CRYL1 (Lambda-crystallin homolog), Sus scrofa [Q8SQ26]

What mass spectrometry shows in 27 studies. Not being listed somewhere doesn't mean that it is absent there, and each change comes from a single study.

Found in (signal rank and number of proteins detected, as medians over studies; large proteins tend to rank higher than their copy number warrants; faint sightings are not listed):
  kidney: rank 51 of 3300 (1 study)
  duodenum: rank 370 of 3500 (1 study)
  longissimus dorsi muscle: rank 510 of 5100 (1 study)
  jejunum: rank 420 of 3500 (1 study)
  pancreas: rank 720 of 6500 (2 studies, 680 to 760)
  jejunum: rank 340 of 1300 (1 study)
  distal colon: rank 700 of 3200 (1 study)
  articular cartilage: rank 290 of 520 (1 study)
  breast: rank 650 of 2200 (1 study)
  heart: rank 720 of 2400 (1 study)
  ileum: rank 870 of 3300 (1 study)
  caudate nucleus: rank 1200 of 5100 (1 study)
  cerebral cortex: rank 1200 of 4600 (1 study)
  jejunum (Sus scrofa domesticus with Porcine epidemic diarrhea virus): rank 620 of 1300 (1 study)
  heart left ventricle: rank 1200 of 3500 (1 study)
  artery: rank 920 of 2100 (1 study)
  stomach pylorus: rank 1100 of 3000 (1 study)
  endometrium: rank 1500 of 5100 (1 study)
  lung: rank 1300 of 4200 (2 studies, 1100 to 1600)
  peripheral blood mononuclear cells: rank 1100 of 2800 (1 study)
  lung: rank 1600 of 4600 (1 study)
  airway leukocytes: rank 1200 of 2400 (1 study)
  cecum: rank 1400 of 3500 (1 study)
  pituitary gland: rank 2000 of 6400 (1 study)
  skeletal muscle (thigh): rank 1100 of 1700 (1 study)
  pancreatic ductal organoids: rank 2500 of 8300 (1 study)
  liver: rank 2100 of 5600 (1 study)
  skeletal muscle: rank 1600 of 3000 (1 study)
  lung lower lobe: rank 1700 of 3200 (1 study)
  lung upper lobe: rank 1600 of 2900 (1 study)
  stomach fundus: rank 1500 of 2400 (1 study)
  right ventricle: rank 2200 of 5000 (1 study)
  proximal colon: rank 2000 of 3500 (1 study)
  left atrium: rank 2800 of 5200 (1 study)
  left ventricle: rank 2800 of 5000 (1 study)
  right atrium: rank 3100 of 5200 (1 study)
  anterior pituitary cells: rank 3700 of 6400 (1 study)

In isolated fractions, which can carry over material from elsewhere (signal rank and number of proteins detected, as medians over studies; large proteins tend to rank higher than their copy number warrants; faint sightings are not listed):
  seminal plasma, extracellular vesicles: rank 240 of 1200 (3 studies, 160 to 280)

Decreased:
  jejunum of 7-day-old piglets | PEDV infection vs uninfected control | 2.4× (n=7)
  longissimus dorsi muscle of large-body Lijiang pigs | 6 months vs 0 months old, large-body Lijiang pigs | 1.9× (n=3)

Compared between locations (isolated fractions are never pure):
  gastrointestinal mucus of adult pig | jejunum vs proximal colon | 1.5× higher (n=3)